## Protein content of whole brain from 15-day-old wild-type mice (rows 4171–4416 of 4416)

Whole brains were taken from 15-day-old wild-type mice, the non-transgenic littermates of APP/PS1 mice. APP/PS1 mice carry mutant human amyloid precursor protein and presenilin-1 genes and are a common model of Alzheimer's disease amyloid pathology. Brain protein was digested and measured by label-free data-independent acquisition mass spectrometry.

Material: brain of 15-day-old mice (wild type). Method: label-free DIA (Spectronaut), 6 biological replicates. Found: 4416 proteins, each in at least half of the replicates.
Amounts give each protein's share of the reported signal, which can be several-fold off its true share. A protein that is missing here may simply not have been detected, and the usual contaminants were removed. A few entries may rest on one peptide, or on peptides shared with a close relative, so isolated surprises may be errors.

• Unc119	1.1 ppm
• Arpp21	1.1 ppm
• Cnot11	1.1 ppm
• Sptlc1	1.1 ppm
• Arr3	1.1 ppm
• Usp33	1.1 ppm, detected in 4 of 6
• Rufy3	1.1 ppm
• Bri3bp	1.1 ppm
• Smndc1	1.1 ppm
• Bud31	1.1 ppm
• Mtss1	1 ppm, detected in 5 of 6
• Tmeff1	1 ppm
• Cnnm4	1 ppm, detected in 5 of 6
• Ulk3	1 ppm, detected in 5 of 6
• Sidt2	1 ppm
• Ddn	1 ppm
• Trim33	1 ppm
• Fcamr	1 ppm
• Jagn1	1 ppm
• Clasp1	1 ppm
• Ahdc1	1 ppm, detected in 4 of 6
• Pcsk1	1 ppm
• Mrpl48	1 ppm
• Uvrag	1 ppm
• Armcx2	1 ppm
• Myl6b	1 ppm
• Lsm5	1 ppm
• Snx24	1 ppm
• Znf638	0.99 ppm
• Amdhd2	0.99 ppm
• Anpep	0.98 ppm
• Tmem254	0.97 ppm, detected in 4 of 6
• Fads2	0.97 ppm, detected in 4 of 6
• Ormdl3	0.97 ppm
• Mprip	0.97 ppm
• Spock3	0.97 ppm
• Tdrp	0.97 ppm
• Nnt	0.96 ppm, detected in 4 of 6
• Pik3ca	0.96 ppm
• Arid1a	0.96 ppm
• Serpinc1	0.95 ppm, detected in 5 of 6
• Shroom2	0.95 ppm
• Tenm4	0.95 ppm
• Nr3c1	0.95 ppm
• Ppm1b	0.95 ppm
• Ubxn4	0.95 ppm, detected in 5 of 6
• Ggact	0.94 ppm
• Abi1	0.94 ppm
• Vcpkmt	0.93 ppm, detected in 5 of 6
• Tox4	0.93 ppm
• Ap4m1	0.93 ppm
• Dagla	0.93 ppm
• R3hdm2	0.92 ppm
• Aldh7a1	0.92 ppm, detected in 5 of 6
• Trip12	0.92 ppm
• Ppil3	0.92 ppm, detected in 5 of 6
• Hmgn5	0.91 ppm
• Rundc3a	0.9 ppm
• Exosc1	0.9 ppm
• Aldob	0.89 ppm, detected in 5 of 6
• Med1	0.89 ppm
• Celf3	0.89 ppm
• Stt3a	0.89 ppm
• Grin3a	0.89 ppm, detected in 5 of 6
• Tafa1	0.88 ppm
• Neo1	0.87 ppm
• Tex264	0.87 ppm, detected in 5 of 6
• Smarcd3	0.87 ppm
• Phactr3	0.87 ppm
• Ankh	0.86 ppm
• Fnbp1	0.85 ppm, detected in 5 of 6
• Ivns1abp	0.84 ppm, detected in 3 of 6
• Dkc1	0.84 ppm
• Tmem167a	0.84 ppm
• Pkn1	0.83 ppm
• Tbl3	0.82 ppm
• Arhgap31	0.82 ppm, detected in 4 of 6
• Kcna6	0.81 ppm, detected in 5 of 6
• Klhl26	0.81 ppm
• Slc25a51	0.81 ppm, detected in 3 of 6
• Tcf25	0.81 ppm
• Golt1b	0.8 ppm, detected in 3 of 6
• Ints3	0.8 ppm
• UPF0598 protein C8orf82 homolog (Q8VE95)	0.79 ppm
• Nxph1	0.78 ppm, detected in 4 of 6
• Hdac1	0.78 ppm
• Asap1	0.78 ppm
• Myt1	0.77 ppm, detected in 5 of 6
• Bcam	0.76 ppm
• Chrm1	0.76 ppm, detected in 5 of 6
• Zmat4	0.76 ppm
• Tgfbrap1	0.76 ppm
• Psmg4	0.75 ppm, detected in 5 of 6
• Esyt1	0.75 ppm
• Fam89b	0.74 ppm, detected in 3 of 6
• Elapor2	0.73 ppm
• Atf2	0.73 ppm
• Dctpp1	0.72 ppm
• Tnpo3	0.72 ppm
• Parp1	0.72 ppm
• Swi5	0.72 ppm, detected in 5 of 6
• Speg	0.71 ppm
• Aktip	0.71 ppm
• Ogfod1	0.71 ppm
• Ptpn2	0.71 ppm, detected in 5 of 6
• Fcho1	0.71 ppm
• Gfm2	0.7 ppm
• Pla2g7	0.7 ppm
• Kcnma1	0.7 ppm, detected in 4 of 6
• Fxr1	0.69 ppm
• Tbl2	0.69 ppm
• Tspyl5	0.67 ppm, detected in 4 of 6
• Pcdh19	0.67 ppm
• Cd47	0.66 ppm
• Dnaja4	0.66 ppm
• Vip	0.66 ppm
• Prmt7	0.65 ppm
• Sema4b	0.63 ppm
• Qrsl1	0.62 ppm
• Atg4c	0.62 ppm
• Slc18a2	0.6 ppm, detected in 3 of 6
• Kcnip2	0.6 ppm, detected in 5 of 6
• Cux1	0.6 ppm
• Dcp1a	0.59 ppm
• Acsl5	0.59 ppm
• Gpld1	0.59 ppm
• Rell2	0.58 ppm, detected in 4 of 6
• Slc20a2	0.58 ppm, detected in 5 of 6
• Slc7a8	0.57 ppm
• Slc30a9	0.57 ppm, detected in 3 of 6
• Scn8a	0.56 ppm
• Cp	0.56 ppm
• Nek7	0.56 ppm
• Cables1	0.56 ppm
• Cog7	0.56 ppm
• Slc8a2	0.55 ppm
• Ephb6	0.55 ppm
• Abcb1b/Abcb4/Abcb1a	0.55 ppm, detected in 5 of 6
• Slco3a1	0.54 ppm
• Cnot10	0.52 ppm
• Plch2	0.52 ppm
• Anxa4	0.52 ppm
• Limd2	0.52 ppm, detected in 5 of 6
• Rnf20	0.51 ppm
• Msto1	0.51 ppm
• Uncharacterized protein C1orf50 homolog (Q5EBG8)	0.51 ppm
• Nexn	0.51 ppm, detected in 3 of 6
• Mia3	0.51 ppm
• Ark2n	0.5 ppm
• Cds2	0.5 ppm, detected in 4 of 6
• Washc2	0.5 ppm
• Lrfn3	0.5 ppm, detected in 5 of 6
• Nxn	0.5 ppm, detected in 5 of 6
• Cyhr1	0.49 ppm, detected in 4 of 6
• Ace	0.48 ppm, detected in 5 of 6
• Dph1	0.47 ppm, detected in 4 of 6
• Nudt19	0.47 ppm
• Sez6l	0.47 ppm, detected in 4 of 6
• Cnnm2	0.47 ppm, detected in 5 of 6
• Cdh4	0.46 ppm, detected in 5 of 6
• Slc39a6	0.46 ppm, detected in 4 of 6
• Crhbp	0.45 ppm, detected in 4 of 6
• Tspan14	0.45 ppm
• Aatk	0.45 ppm
• Bicd2	0.45 ppm, detected in 4 of 6
• Ndufaf4	0.44 ppm
• Enc1	0.44 ppm
• Erbin	0.44 ppm
• Kif1b	0.43 ppm, detected in 5 of 6
• Lsp1	0.43 ppm
• Agps	0.43 ppm, detected in 5 of 6
• Hscb	0.42 ppm
• Cryzl2	0.41 ppm
• Riox1	0.41 ppm
• Asic1	0.4 ppm
• Dtnb	0.4 ppm, detected in 3 of 6
• Sbf1	0.4 ppm, detected in 3 of 6
• Gabrb2	0.39 ppm
• Wdr33	0.39 ppm
• Acot8	0.39 ppm, detected in 5 of 6
• Jmy	0.38 ppm, detected in 4 of 6
• Tcf4	0.38 ppm, detected in 5 of 6
• Elmod3	0.38 ppm, detected in 5 of 6
• Panx1	0.37 ppm
• Aldh8a1	0.37 ppm, detected in 5 of 6
• Tpk1	0.36 ppm, detected in 5 of 6
• Zfpl1	0.36 ppm, detected in 5 of 6
• Pomgnt2	0.35 ppm, detected in 4 of 6
• Nelfb	0.35 ppm, detected in 5 of 6
• Cdc42bpa	0.35 ppm, detected in 4 of 6
• Rnaset2a/Rnaset2b	0.34 ppm
• Cldn10	0.33 ppm
• Fbln1	0.33 ppm, detected in 5 of 6
• Ank1	0.33 ppm, detected in 4 of 6
• Vezt	0.33 ppm
• Osbp2	0.32 ppm
• Ube3a	0.32 ppm
• Sox2/Sox1/Sox3	0.32 ppm
• Niban2	0.31 ppm, detected in 5 of 6
• Washc4	0.31 ppm
• Pcdhga4	0.31 ppm, detected in 5 of 6
• Aifm3	0.29 ppm, detected in 3 of 6
• UPF0235 protein C15orf40 homolog (Q9CRC3)	0.28 ppm, detected in 4 of 6
• Slc25a13	0.28 ppm, detected in 4 of 6
• Aldh1a2	0.27 ppm, detected in 3 of 6
• Ag2	0.27 ppm, detected in 4 of 6
• Scrib	0.26 ppm, detected in 5 of 6
• Lypla1	0.26 ppm
• Slitrk5/Slitrk6	0.26 ppm
• Clptm1l	0.25 ppm, detected in 3 of 6
• Ccm2	0.25 ppm, detected in 5 of 6
• Zw10	0.24 ppm, detected in 4 of 6
• Champ1	0.24 ppm
• Kctd3	0.24 ppm
• Zdhhc17	0.23 ppm
• Itgb8	0.23 ppm, detected in 4 of 6
• Coa5	0.22 ppm, detected in 4 of 6
• Washc5	0.21 ppm
• Ptcd3	0.21 ppm, detected in 3 of 6
• Gkap1	0.19 ppm
• Ccdc28b	0.19 ppm, detected in 3 of 6
• Dcaf5	0.19 ppm
• Chat	0.19 ppm, detected in 5 of 6
• Lama2	0.17 ppm, detected in 4 of 6
• Slc20a1	0.17 ppm, detected in 4 of 6
• Zng1	0.16 ppm, detected in 5 of 6
• Macf1	0.16 ppm, detected in 4 of 6
• Ints5	0.16 ppm, detected in 5 of 6
• Brat1	0.16 ppm, detected in 3 of 6
• Csnk1g3	0.16 ppm, detected in 5 of 6
• Ccnf	0.15 ppm, detected in 3 of 6
• Pdzrn3	0.12 ppm, detected in 3 of 6
• Wdr6	0.12 ppm, detected in 3 of 6
• Ccdc154	0.11 ppm
• Ksr2	0.1 ppm, detected in 4 of 6
• Rpgr	0.098 ppm, detected in 5 of 6
• Trpc7	0.093 ppm, detected in 3 of 6
• Pabpn1l	0.062 ppm, detected in 3 of 6
• Epn3	0.048 ppm, detected in 4 of 6
• Nasp	0.039 ppm, detected in 3 of 6
• Mrpl45	0.037 ppm, detected in 4 of 6
• Sult4a1	0.028 ppm, detected in 4 of 6
• Septin9	0.022 ppm, detected in 4 of 6
• Usp7	0.0014 ppm, detected in 3 of 6
• Rbck1	0.000073 ppm, detected in 3 of 6
• Cep250	0.000012 ppm, detected in 3 of 6